# Dehydrogenase reductase SDR family member 13-like protein (ROHU_011870), Labeo rohita [A0A498LHI3]

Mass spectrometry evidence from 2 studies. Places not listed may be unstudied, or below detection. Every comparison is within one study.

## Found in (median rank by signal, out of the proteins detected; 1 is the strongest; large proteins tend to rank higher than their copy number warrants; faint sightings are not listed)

kidney (Labeo rohita with Edwardsiella tarda) — #390 of 660 (1 study)
intestine — #860 of 2000 (1 study)
kidney — #570 of 820 (1 study)